Title: Sus scrofa ADGRL1, Adhesion G protein-coupled receptor L1

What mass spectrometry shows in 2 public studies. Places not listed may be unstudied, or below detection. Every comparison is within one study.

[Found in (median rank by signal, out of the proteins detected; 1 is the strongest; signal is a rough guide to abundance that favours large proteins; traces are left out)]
* cerebrospinal fluid [no. 450 of 740 (1 study)]
* cerebral cortex [no. 1400 of 4600 (1 study)]
* caudate nucleus [no. 1500 of 5100 (1 study)]
* pituitary gland [no. 2700 of 6400 (1 study)]